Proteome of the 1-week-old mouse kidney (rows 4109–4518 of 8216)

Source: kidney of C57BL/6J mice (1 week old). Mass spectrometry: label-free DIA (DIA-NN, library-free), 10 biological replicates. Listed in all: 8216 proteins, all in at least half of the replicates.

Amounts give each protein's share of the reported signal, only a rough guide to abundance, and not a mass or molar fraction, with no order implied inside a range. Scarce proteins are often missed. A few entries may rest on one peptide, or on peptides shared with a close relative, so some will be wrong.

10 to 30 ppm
  4930447F04Rik
  Aass
  Abcb10
  Abcc1
  Abcd4
  Acmsd
  Acox2
  Acp5
  Adam17
  Adissp
  Ag2
  Agfg2
  Ago1
  Agpat2
  Aifm2
  Akap9
  Akt2
  Alg10b
  Amfr
  Anapc13
  Anapc5
  Aox3
  Ap3s2
  Arg2
  Arl6
  Armc8
  Arvcf
  Atg5
  Atp2b2
  Atp6ap2
  Atp6v0d2
  B4galt1
  Baiap2l1
  Bcar1
  Bcs1l
  Bloc1s1
  Bloc1s2
  Bola3
  Bop1
  Brcc3
  Brd3
  C2cd3
  Cacna2d1
  Cand2
  Cc2d1b
  Ccdc12
  Ccdc50
  Ccdc9
  Cd248
  Cd36
  Cenpa
  Chchd1
  Chd3
  Chrne
  Cldn4
  Cldn5
  Cldn8
  Clip1
  Clpb
  Cmtm4
  Cnnm3
  Cnot10
  Cnrip1
  Cog4
  Col16a1
  Commd1
  Commd10
  Commd5
  Commd7
  Coq3
  Coq5
  Coro2b
  Crebbp
  Ctr9
  Cwc27
  Cyb5r1
  Cyp2j11
  Cyth3
  Dbr1
  Dclk1
  Dennd4c
  Dhx36
  Dnajb12
  Dnajc12
  Dpp6
  Dpp9
  Dst
  Dtd1
  Dtd2
  Dynlt3
  Ece1
  Edc3
  Efhd1
  Eif2b1
  Elmo3
  Elof1
  Eps8
  Erbb2
  Ergic2
  Erlec1
  Exosc2
  Fads1
  Fam114a1
  Fam120c
  Fbln2
  Fetub
  Fhit
  Flad1
  Fnbp1
  Gfer
  Gga2
  Ggact
  Ggct
  Golga3
  Gpam
  Gpc3
  Grb10
  Grk2
  Grwd1
  Gsk3a
  Gtf3c2
  Gtf3c3
  Gtf3c5
  H2-Q7
  Hao1
  Hdhd5
  Hectd3
  Hikeshi
  Hint3
  Homer3
  Hook2
  Hp
  Hs2st1
  Hsdl1
  Hspa1l
  Ighv1-42
  Ighv7-3
  Inpp1
  Inpp5a
  Ints11
  IntS13
  Ints5
  Irf2bp1
  Itga9
  Itprid2
  Jak1
  Jmjd6
  Kcnj10
  Kdsr
  Keap1
  Kiaa0319l
  Kif21a
  Kl
  Krt82
  Kynu
  Larp4
  Larp4b
  Lbh
  Ldah
  Lgalsl
  Lias
  Lig1
  Limch1
  Lims2
  Lmf1
  Lrrc1
  Ly6c1
  Mad1l1
  Mad2l1
  Mamdc4
  Map1b
  Map3k12
  Map4k5
  Max
  Mcmbp
  Mettl27
  Mettl3
  Mfn2
  Mgat2
  Mmp9
  Morf4l1
  Mrc1
  Mrm3
  Mrpl20
  Mrpl35
  Mrpl48
  Mrps11
  Mrps14
  Mrps18c
  Mrps33
  Msto1
  Mta3
  Mtmr9
  Mtr
  Mxra8
  Myo15b
  Naa30
  Naa35
  Nacc1
  Ncapd2
  Ndufaf3
  Nelfa
  Nfia
  Nfic
  Nifk
  Nip7
  Nphs1
  Nrbp1
  Nxn
  Oard1
  Ociad2
  Ocln
  Ocrl
  Odr4
  Ogfod3
  Ormdl2
  Os9
  Ovca2
  Oxsm
  P3h3
  P3h4
  Pacsin3
  Pak1
  Pak1ip1
  Pak4
  Pank4
  Pard3
  Parl
  Pax5
  Pbxip1
  Pcdh1
  Pcm1
  Pcmtd1
  Pde4c
  Pfdn4
  Pgghg
  Pias2
  Pik3r1
  Pip4p2
  Pitpnc1
  Pkd2
  Plekho2
  Pmvk
  Polb
  Pold1
  Polr2d
  Pop1
  Ppp1r10
  Ppp1r18
  Ppp2r2d
  Prkd2
  Psmb8
  Psme3ip1
  Ptgfrn
  Ptgis
  Ptpn18
  Ptprd
  Pxk
  Pxmp2
  Pxmp4
  Q8VE95 UPF0598 protein C8orf82 homolog
  Rab27a
  Rab3gap2
  Rad50
  Ralgapb
  Ralgps1
  Rap2b
  Rbm27
  Rdh13
  Reck
  Reps1
  Rfc3
  Rfesd
  Rnaseh2c
  Rnf114
  Rp2
  Rpf2
  Rpia
  Rpp30
  Rrp12
  Rrs1
  Rtn4ip1
  Rwdd4
  Rxra
  Saal1
  Sap130
  Scamp1
  Scrn3
  Sdcbp
  Selenon
  Septin3
  Serinc3
  Serpina1e
  Sh2d4a
  Sh3kbp1
  Sirpa
  Skic3
  Slc12a4
  Slc14a1
  Slc22a5
  Slc25a36
  Slc26a1
  Slc27a3
  Slc30a1
  Slc30a7
  Slc7a5
  Slc9a6
  Sltm
  Smim24
  Smndc1
  Smug1
  Snapin
  Snca
  Sncg
  Snrnp27
  Snx8
  Sostdc1
  Sp1
  Spint1
  Spp1
  Spta1
  Ssbp2
  Stam2
  Stat6
  Stau1
  Stk25
  Stk26
  Stn1
  Stx5
  Supv3l1
  Tab1
  Tacc2
  Tapt1
  Tbc1d1
  Tbc1d10a
  Tbc1d9b
  Tbce
  Tbcel
  Tbp
  Tdg
  Tex10
  Tfcp2
  Thoc5
  Thoc7
  Timm22
  Tle1
  Tmed3
  Tmem176a
  Tmem201
  Tmem247
  Tmem63b
  Tmem65
  Tmem70
  Tmsb4x
  Toe1
  Tor1b
  Traf3ip2
  Tram2
  Trappc8
  Trim33
  Trim47
  Trmt2a
  Tspan14
  Tspan3
  Tubb4a
  Txndc9
  Tyms
  Uba5
  Ube4a
  Ubp1
  Ubr1
  Ubxn4
  Ufsp2
  Ugt1a9
  Uqcc1
  Urm1
  Uros
  Utf1
  Utp20
  Vac14
  Vcan
  Vcpip1
  Vps13c
  Vps33a
  Vps33b
  Vps51
  Vps53
  Vtn
  Wdr12
  Wdr13
  Wdr7
  Wdr91
  Wfs1
  Wipi1
  Wipi2
  Wtap
  Wwc2
  Xirp1
  Xkr5
  Xpnpep3
  Zc3h11a
  Zc3h14
  Zc3h18
  Zc3h7b
  Zc3hav1l
  Zc3hc1
  Zfand1
  Zfpl1
  Zmym4
  Znf503